## Proteome of extracellular vesicle preparations from human platelet lysate-supplemented culture medium without cells (rows 1–294 of 883)

Human mesenchymal stromal cells are often grown in medium supplemented with human platelet lysate instead of fetal calf serum. The lysate carries its own vesicles and protein complexes, so vesicles were prepared from fresh, unconditioned lysate-supplemented medium by the same procedure used for cell-derived vesicles. This preparation is the background against which vesicles released by the cells are judged.

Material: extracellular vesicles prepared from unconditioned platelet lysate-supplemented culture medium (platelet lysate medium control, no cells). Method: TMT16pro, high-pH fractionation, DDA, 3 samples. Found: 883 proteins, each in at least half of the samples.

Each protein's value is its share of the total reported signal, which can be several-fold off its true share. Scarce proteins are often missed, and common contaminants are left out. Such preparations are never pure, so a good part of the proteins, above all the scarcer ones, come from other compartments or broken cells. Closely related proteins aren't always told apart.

| Gene name | Accession | Amount (%) | Annotated in |
| --- | --- | --- | --- |
| C3 | M0R0Q9 | 6.7 |  |
| TLN1 | Q9Y490 | 4.1 | cell projection and ruffle membrane |
| C4A | A0A140TA32 | 4 |  |
| FLNA | F8WE98 | 3.2 |  |
| MYH9 | P35579 | 2.7 | cytoplasm and cytoskeleton |
| C4BPA | P04003 | 2.5 | secreted |
| CFH | A0A0D9SG88 | 2.4 |  |
| FN1 | P02751 | 1.6 | secreted and extracellular space |
| THBS1 | P07996 | 1.5 | secreted and cell surface |
| C1R | B4DPQ0 | 1.2 |  |
| ITGB3 | P05106 | 1.1 | cell membrane and cell projection |
| VCL | P18206 | 1.1 | cell membrane and cell junction |
| APOE | P02649 | 0.85 | secreted and extracellular space |
| FCGBP | A0A087WXI2 | 0.84 |  |
| C1S | A0A087X232 | 0.83 |  |
| FERMT3 | Q86UX7 | 0.81 | cell projection and podosome |
| PKM | P14618 | 0.8 | cytoplasm and nucleus |
| CLU | P10909 | 0.79 | secreted and cytoplasm |
| VWF | P04275 | 0.72 | secreted and extracellular space |
| MASP1 | P48740 | 0.71 | secreted |
| APOL1 | O14791 | 0.67 | secreted |
| ACTN1 | P12814 | 0.67 | cytoplasm and cytoskeleton |
| PROS1 | P07225 | 0.66 | secreted |
| MMRN1 | Q13201 | 0.66 | secreted |
| C1QB | A0A0A0MSV6 | 0.62 |  |
| KLKB1 | H0YAC1 | 0.62 |  |
| CD5L | O43866 | 0.61 | secreted and cytoplasm |
| GAPDH | P04406 | 0.59 | cytoplasm and cytosol |
| GSN | P06396 | 0.58 | cytoplasm and cytoskeleton |
| APCS | P02743 | 0.53 | secreted |
| SERPING1 | E9PGN7 | 0.52 |  |
| ITGA2B | P08514 | 0.49 | membrane |
| RAP1B | F5GZG1 | 0.49 |  |
| ITGA6 | P23229 | 0.48 | cell membrane |
| CAVIN2 | O95810 | 0.47 | cytoplasm and cytosol |
| ITGB1 | P05556 | 0.47 | cell membrane and cell projection |
| LGALS3BP | Q08380 | 0.47 | secreted and extracellular space |
| JCHAIN | P01591 | 0.45 | secreted |
| TPM4 | P67936 | 0.44 | cytoplasm and cytoskeleton |
| LPA | P08519 | 0.43 |  |
| IGLL5 | A0A0B4J231 | 0.39 |  |
| LIMS1 | P48059 | 0.38 | cell junction and focal adhesion |
| HSPA8 | P11142 | 0.38 | cytoplasm and melanosome |
| ALDOA | J3KPS3 | 0.38 |  |
| TPM3 | P06753 | 0.38 | cytoplasm and cytoskeleton |
| YWHAZ | E7EX29 | 0.38 |  |
| F13A1 | P00488 | 0.37 | cytoplasm and secreted |
| APOD | C9JF17 | 0.36 |  |
| WDR1 | O75083 | 0.35 | cytoplasm and cytoskeleton |
| C1QC | P02747 | 0.35 | secreted and cell surface |
| FBLN1 | P23142 | 0.33 | secreted and extracellular space |
| CAP1 | Q01518 | 0.33 | cell membrane |
| FCN3 | O75636 | 0.33 | secreted |
| VCP | P55072 | 0.32 | cytoplasm and cytosol |
| TPM1 | H7BYY1 | 0.32 |  |
| CP | E9PFZ2 | 0.31 |  |
| ROCK2 | O75116 | 0.31 | cytoplasm and cell membrane |
| PON1 | P27169 | 0.3 | secreted and extracellular space |
| ILK | A0A0A0MTH3 | 0.3 |  |
| CFL1 | P23528 | 0.3 | nucleus and cytoplasm |
| PIGR | P01833 | 0.29 | cell membrane and secreted |
| F11 | P03951 | 0.29 | secreted |
| CFHR5 | Q9BXR6 | 0.29 | secreted |
| CRP | P02741 | 0.28 | secreted |
| PLEK | P08567 | 0.28 |  |
| CFI | A0A087X0I2 | 0.27 |  |
| MSN | P26038 | 0.27 | cell membrane and cytoplasm |
| CAPN1 | P07384 | 0.27 | cytoplasm and cell membrane |
| CLTC | A0A087WVQ6 | 0.26 |  |
| BTK | Q06187 | 0.26 | cytoplasm and cell membrane |
| PGK1 | P00558 | 0.26 | cytoplasm and cytosol |
| HSP90B1 | P14625 | 0.26 | endoplasmic reticulum and sarcoplasmic reticulum lumen |
| VASP | P50552 | 0.26 | cytoplasm and cytoskeleton |
| FASN | A0A0U1RQF0 | 0.25 |  |
| C1QA | P02745 | 0.25 | secreted and cell surface |
| CORO1A | P31146 | 0.24 | cytoplasm and cytoskeleton |
| LTBP1 | Q14766 | 0.24 | secreted and extracellular space |
| PARVB | Q9HBI1 | 0.24 | cell junction and focal adhesion |
| PYGL | P06737 | 0.24 | cytoplasm and cytosol |
| C4BPB | P20851 | 0.23 | secreted |
| PSTPIP2 | Q9H939 | 0.23 | cytoplasm and membrane |
| FHL1 | Q13642 | 0.23 | cytoplasm and nucleus |
| HSPA5 | P11021 | 0.23 | endoplasmic reticulum and melanosome |
| MAPRE2 | Q15555 | 0.23 | cytoplasm and cytoskeleton |
| PRG4 | A0A0U1RR20 | 0.23 |  |
| ENO1 | P06733 | 0.23 | cytoplasm and cell membrane |
| IQGAP2 | Q13576 | 0.23 |  |
| STOM | P27105 | 0.23 | cell membrane and cytoplasm |
| PGM1 | P36871 | 0.23 | cytoplasm |
| ANXA7 | P20073 | 0.22 |  |
| HPR | P00739 | 0.22 | secreted |
| ARHGAP18 | Q8N392 | 0.22 | cytoplasm |
| PFN1 | P07737 | 0.22 | cytoplasm and cytoskeleton |
| ANXA11 | P50995 | 0.22 | cytoplasm and melanosome |
| YWHAE | P62258 | 0.22 | nucleus and cytoplasm |
| ACTR3 | P61158 | 0.22 | cytoplasm and cytoskeleton |
| ACLY | P53396 | 0.21 | cytoplasm and cytosol |
| FCER1G | P30273 | 0.21 | cell membrane |
| MYL6 | B7Z6Z4 | 0.2 |  |
| PECAM1 | P16284 | 0.2 | cell membrane and membrane raft |
| CAPZB | B1AK87 | 0.2 |  |
| PYGB | P11216 | 0.2 |  |
| LRP1 | Q07954 | 0.19 | cell membrane and membrane |
| CORO1C | Q9ULV4 | 0.19 | cell membrane and cell projection |
| CAT | P04040 | 0.19 | peroxisome |
| RAB10 | P61026 | 0.19 | cytoplasmic vesicle membrane and Golgi |
| HK1 | P19367 | 0.19 | mitochondrion and cytoplasm |
| PPBP | P02775 | 0.19 | secreted |
| RSU1 | Q15404 | 0.19 |  |
| EHD3 | Q9NZN3 | 0.18 | recycling endosome membrane and cell membrane |
| PDCD6IP | Q8WUM4 | 0.18 | cytoplasm and cytosol |
| RASA3 | Q14644 | 0.18 | cell membrane |
| F11R | Q9Y624 | 0.18 | cell junction and tight junction |
| PFKP | Q01813 | 0.18 | cytoplasm |
| DNM1L | O00429 | 0.18 | cytoplasm and cytosol |
| F13B | P05160 | 0.18 | secreted |
| ANXA5 | P08758 | 0.17 |  |
| A0A0J9YY99 | A0A0J9YY99 | 0.17 |  |
| CD36 | E7EU05 | 0.17 |  |
| ACTR2 | P61160 | 0.17 | cytoplasm and cytoskeleton |
| PIP4K2A | P48426 | 0.17 | cell membrane and nucleus |
| EFEMP1 | Q12805 | 0.17 | secreted and extracellular space |
| SND1 | Q7KZF4 | 0.17 | cytoplasm and nucleus |
| ACTN4 | O43707 | 0.17 | nucleus and cytoplasm |
| DIAPH1 | A0A0G2JH68 | 0.16 |  |
| MASP2 | O00187 | 0.16 | secreted |
| HSPA1B | A0A0G2JIW1 | 0.16 |  |
| CCT7 | Q99832 | 0.16 | cytoplasm |
| MBL2 | P11226 | 0.16 | secreted |
| TUBB1 | Q9H4B7 | 0.15 | cytoplasm and cytoskeleton |
| ECM1 | Q16610 | 0.15 | secreted and extracellular space |
| CD151 | P48509 | 0.15 | cell membrane |
| ARPC2 | O15144 | 0.15 | cytoplasm and cytoskeleton |
| PPIA | P62937 | 0.15 | cytoplasm and secreted |
| CCT8 | P50990 | 0.15 | cytoplasm and cytoskeleton |
| SEPT7 | E7EPK1 | 0.14 |  |
| UGP2 | A0A087WYS1 | 0.14 |  |
| GNAQ | P50148 | 0.14 | cell membrane and Golgi |
| PSMB2 | P49721 | 0.14 | cytoplasm and nucleus |
| HRG | P04196 | 0.14 | secreted |
| HSP90AA1 | P07900 | 0.14 | nucleus and cytoplasm |
| CCT6A | P40227 | 0.14 | cytoplasm |
| F9 | P00740 | 0.14 | secreted |
| CFHR1 | Q03591 | 0.14 | secreted |
| IGHD | P01880 | 0.14 | secreted and cell membrane |
| SRC | P12931 | 0.14 | cell membrane and mitochondrion |
| CCT3 | P49368 | 0.14 | cytoplasm |
| SLC44A1 | Q8WWI5 | 0.13 | cell membrane and mitochondrion |
| LDHA | P00338 | 0.13 | cytoplasm |
| UBA1 | P22314 | 0.13 | cytoplasm and mitochondrion |
| SERPINA5 | P05154 | 0.13 | secreted and extracellular space |
| PON3 | Q15166 | 0.13 | secreted and extracellular space |
| EIF4A1 | J3KT12 | 0.13 |  |
| COLEC11 | Q9BWP8 | 0.13 | secreted |
| CFP | P27918 | 0.13 | secreted |
| TAGLN2 | P37802 | 0.13 |  |
| EEF1G | P26641 | 0.13 |  |
| FCN2 | Q15485 | 0.13 | secreted |
| MYLK | Q15746 | 0.13 | cytoplasm and cell projection |
| YARS1 | P54577 | 0.12 | cytoplasm and nucleus |
| CLIC1 | O00299 | 0.12 | nucleus and cytoplasm |
| TMSB4X | P62328 | 0.12 | cytoplasm and cytoskeleton |
| APOC4-APOC2 | K7ER74 | 0.12 |  |
| PPIB | P23284 | 0.12 | virion and endoplasmic reticulum |
| G6PD | P11413 | 0.12 | cytoplasm and cytosol |
| HABP2 | Q14520 | 0.12 | secreted |
| COPA | P53621 | 0.12 | cytoplasm and Golgi |
| CSRP1 | P21291 | 0.12 | nucleus |
| YWHAG | P61981 | 0.12 | cytoplasm and cytosol |
| CYFIP1 | Q7L576 | 0.12 | cytoplasm and perinuclear region |
| ITGA2 | P17301 | 0.12 | membrane |
| PSMA6 | G3V295 | 0.12 |  |
| RAB7A | P51149 | 0.12 | cytoplasmic vesicle and phagosome membrane |
| UBASH3B | Q8TF42 | 0.12 | cytoplasm and nucleus |
| CD9 | A6NNI4 | 0.12 |  |
| CNN2 | B4DDF4 | 0.12 |  |
| CAND1 | Q86VP6 | 0.11 | cytoplasm and nucleus |
| ARRB1 | P49407 | 0.11 | cytoplasm and nucleus |
| HYOU1 | Q9Y4L1 | 0.11 | endoplasmic reticulum |
| LYN | P07948 | 0.11 | cell membrane and nucleus |
| PACSIN2 | A0A0U1RR22 | 0.11 |  |
| PGD | P52209 | 0.11 | cytoplasm |
| HSP90AB1 | P08238 | 0.11 | cytoplasm and melanosome |
| GSTO1 | P78417 | 0.11 | cytoplasm and cytosol |
| RAB8A | P61006 | 0.11 | cell membrane and Golgi |
| PTPRJ | A0A087WTK0 | 0.11 |  |
| MPST | P25325 | 0.11 | cytoplasm and mitochondrion |
| SRI | C9J0K6 | 0.1 |  |
| PCYOX1 | Q9UHG3 | 0.1 | lysosome |
| STXBP2 | Q15833 | 0.1 |  |
| APMAP | H0Y512 | 0.1 |  |
| RHOA | P61586 | 0.1 | cell membrane and cytoplasm |
| AGT | P01019 | 0.1 | secreted |
| YES1 | J3QRU1 | 0.1 |  |
| F10 | P00742 | 0.1 | secreted |
| CRTAC1 | A0A0C4DFP6 | 0.099 |  |
| PRKACB | A0A087WVC4 | 0.099 |  |
| TNC | J3QSU6 | 0.098 |  |
| SAA2-SAA4 | A0A096LPE2 | 0.097 |  |
| CCL5 | D0EI67 | 0.097 |  |
| PSMA7 | O14818 | 0.096 | cytoplasm and nucleus |
| RAB1A | P62820 | 0.096 | Golgi and endoplasmic reticulum |
| FN3K | Q9H479 | 0.096 |  |
| TPP2 | P29144 | 0.096 | cytoplasm and nucleus |
| CD47 | Q08722 | 0.094 | cell membrane |
| PDE5A | O76074 | 0.094 |  |
| PRDX1 | A0A0A0MSI0 | 0.094 |  |
| TPI1 | P60174 | 0.093 | cytoplasm |
| ARF3 | P61204 | 0.093 | Golgi and cytoplasm |
| ARHGAP6 | H7BYE6 | 0.093 |  |
| INF2 | Q27J81 | 0.092 | cytoplasm and perinuclear region |
| PSMD3 | O43242 | 0.092 |  |
| PSMB1 | P20618 | 0.092 | cytoplasm and nucleus |
| WDR44 | H7BY83 | 0.091 |  |
| ANXA4 | P09525 | 0.091 | zymogen granule membrane |
| FHOD1 | Q9Y613 | 0.091 | cytoplasm and cytoskeleton |
| NCKAP1L | P55160 | 0.091 | cell membrane and cytoplasm |
| CFHR2 | P36980 | 0.091 | secreted |
| BIN2 | A0A087X188 | 0.091 |  |
| GNAI2 | P04899 | 0.09 | cytoplasm and cytoskeleton |
| TXN | P10599 | 0.09 | nucleus and cytoplasm |
| ANXA3 | P12429 | 0.09 |  |
| SYTL4 | Q96C24 | 0.089 | membrane and cell membrane |
| AMPD2 | H0Y360 | 0.087 |  |
| RAB11A | H3BMH2 | 0.086 |  |
| COLEC10 | Q9Y6Z7 | 0.086 | secreted and Golgi |
| PSMB4 | P28070 | 0.085 | cytoplasm and nucleus |
| GNA13 | Q14344 | 0.085 | cell membrane and melanosome |
| MYH14 | Q7Z406 | 0.085 |  |
| MYL12A | J3QRS3 | 0.084 |  |
| PPP2R1A | B3KQV6 | 0.084 |  |
| PTPN6 | P29350 | 0.084 | cytoplasm and nucleus |
| DSP | P15924 | 0.084 | cell junction and desmosome |
| RAB1B | Q9H0U4 | 0.084 | cytoplasm and membrane |
| WASF2 | Q9Y6W5 | 0.083 | cytoplasm and cytoskeleton |
| CKAP5 | Q14008 | 0.082 | cytoplasm and cytoskeleton |
| PRKCD | Q05655 | 0.082 | cytoplasm and perinuclear region |
| ALOX12 | P18054 | 0.081 | cytoplasm and cytosol |
| SELENOP | P49908 | 0.081 | secreted |
| RHEB | C9J931 | 0.08 |  |
| ZYX | H0Y2Y8 | 0.08 |  |
| RASGRP2 | Q7LDG7 | 0.08 | cytoplasm and cytosol |
| ARPC4-TTLL3 | F8WCF6 | 0.08 |  |
| CCT2 | P78371 | 0.079 | cytoplasm |
| NCKAP1 | Q9Y2A7 | 0.079 | cell membrane and cell projection |
| QSOX1 | O00391 | 0.078 | Golgi and secreted |
| EIF5A | I3L397 | 0.078 |  |
| LDHB | P07195 | 0.078 | cytoplasm and mitochondrion |
| LGALSL | Q3ZCW2 | 0.077 |  |
| KIF2A | O00139 | 0.077 | cytoplasm and cytoskeleton |
| TCP1 | P17987 | 0.077 | cytoplasm and cytosol |
| EHD1 | A0A024R571 | 0.077 |  |
| GPLD1 | P80108 | 0.077 | secreted |
| GNB1 | P62873 | 0.076 |  |
| CPNE3 | O75131 | 0.076 | nucleus and cytoplasm |
| PLCG2 | A0A0A0MRF9 | 0.076 |  |
| ATP6V1A | P38606 | 0.076 | cytoplasm and cytosol |
| HLA-A | P04439 | 0.075 | cell membrane and endoplasmic reticulum |
| ADAM10 | O14672 | 0.075 | cell membrane and Golgi |
| PSMA3 | P25788 | 0.075 | cytoplasm and nucleus |
| YWHAH | Q04917 | 0.074 |  |
| CDC42 | P60953 | 0.074 | cell membrane and cytoplasm |
| HPSE | Q9Y251 | 0.073 | lysosome and secreted |
| RAB14 | P61106 | 0.072 | recycling endosome and early endosome membrane |
| PA2G4 | Q9UQ80 | 0.072 | cytoplasm and nucleus |
| LRBA | P50851 | 0.072 | cell membrane and endoplasmic reticulum |
| TFRC | P02786 | 0.072 | cell membrane and melanosome |
| PDIA3 | H7BZJ3 | 0.071 |  |
| ARPC1B | O15143 | 0.071 | cytoplasm and cytoskeleton |
| SERPINA3 | P01011 | 0.071 | secreted |
| YWHAQ | P27348 | 0.071 | cytoplasm |
| AARS1 | P49588 | 0.07 | cytoplasm and nucleus |
| RAB27B | O00194 | 0.069 | membrane and late endosome |
| GP1BA | A0A0C4DGZ8 | 0.069 |  |
| SPTBN1 | A0A087WUZ3 | 0.069 |  |
| PSMD13 | A0A087WUL9 | 0.069 |  |
| TUBA8 | C9J2C0 | 0.069 |  |
| CSK | P41240 | 0.068 | cytoplasm and cell membrane |
| MAPK1 | P28482 | 0.067 | cytoplasm and cytoskeleton |
| CCT4 | P50991 | 0.067 | cytoplasm and melanosome |
| ADH5 | P11766 | 0.067 | cytoplasm |
| SPP2 | Q13103 | 0.067 | secreted |
| PSMB6 | P28072 | 0.066 | cytoplasm and nucleus |
| GANAB | Q14697 | 0.066 | endoplasmic reticulum and Golgi |
| PSMA5 | P28066 | 0.066 | cytoplasm and nucleus |
| SLC2A3 | P11169 | 0.065 | cell membrane and perikaryon |
| CETP | P11597 | 0.065 | secreted |
| MST1 | G3XAK1 | 0.064 |  |
| SERPINF1 | P36955 | 0.063 | secreted and melanosome |
| AP1G1 | O43747 | 0.062 | Golgi and cytoplasmic vesicle |
| DNM1 | A0A0U1RQP1 | 0.062 |  |
| DARS1 | P14868 | 0.062 | cytoplasm and cytosol |
| CORO1B | Q9BR76 | 0.062 | cytoplasm and cytoskeleton |
| RASA1 | E9PGC0 | 0.062 |  |

The list combines plasma proteins, including complement components (C3, C4A, C4BPA, CFH, C1R), apolipoproteins and coagulation factors, with platelet adhesion and cytoskeletal proteins such as talin-1, filamin-A, integrin alpha-IIb/beta-3, von Willebrand factor and multimerin-1. This matches material from platelet lysate, which carries platelet fragments and plasma. Much of what a vesicle isolation recovers from such medium is likely co-purified plasma protein complexes and lipoproteins rather than vesicles alone. Values are each protein's share of the total measured signal, not absolute amounts.